**ttr-15 Transthyretin-like protein 15 in Caenorhabditis elegans**

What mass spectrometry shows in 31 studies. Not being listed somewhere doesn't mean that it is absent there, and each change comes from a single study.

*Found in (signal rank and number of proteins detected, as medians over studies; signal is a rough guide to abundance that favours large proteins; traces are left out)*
- whole worm; #72 of 1400 (1 study)
- dauer larva; #310 of 3100 (1 study)
- whole organism; #400 of 3800 (7 studies, 38 to 820)
- whole body; #460 of 5100 (9 studies, middle half 290 to 1200)
- whole animal; #530 of 4700 (4 studies, 300 to 960)
- larva; #530 of 3300 (1 study)
- young adult; #640 of 3000 (4 studies, 390 to 2000)
- gravid adult; #730 of 3400 (1 study)
- L4 larva; #810 of 3800 (2 studies, 580 to 1000)
- adult worm; #680 of 2100 (1 study)
- gonad; #1600 of 2500 (1 study)

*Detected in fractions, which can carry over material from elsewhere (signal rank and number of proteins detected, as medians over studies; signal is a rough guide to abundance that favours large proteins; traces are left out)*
- whole-animal lysate, soluble fraction; #470 of 4000 (1 study)
- whole animal, polysomes; #670 of 2900 (1 study)
- L4 larva, mitochondria; #1500 of 5900 (1 study)

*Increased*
- adult day 10 vs adult day 1 [single whole adult Caenorhabditis elegans worms]: 7.1× (n=10)
- adult day 5 vs adult day 1 [single whole adult Caenorhabditis elegans worms]: 6.3× (n=11)
- day 6 vs day 0, wild type [insoluble protein aggregates from Caenorhabditis elegans]: 8.9× (n=3)
- day 5 vs day 1 of adulthood, wild type [whole adult C. elegans worms]: 1.8× (n=4)
- day 15 vs day 1 of adulthood, wild type [whole adult C. elegans worms]: 2.6× (n=4)
- tif-1A RNAi vs control RNAi at adult day 12 [whole adult Caenorhabditis elegans worms fed E. coli HT115]: 1.7× (n=5)
- adult day 12 vs adult day 2, both control RNAi [whole adult Caenorhabditis elegans worms fed E. coli HT115]: 2.7× (n=5)

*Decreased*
- L3 larvae (exiting dauer) vs dauer larvae [whole daf-2(e1370) mutant Caenorhabditis elegans larvae]: 2.3× (n=3)

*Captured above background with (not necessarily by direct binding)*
- GCN-1 pull-down vs N2 control [GFP-Trap pull-downs from Caenorhabditis elegans]: quantified only in GCN-1 IP (n=3)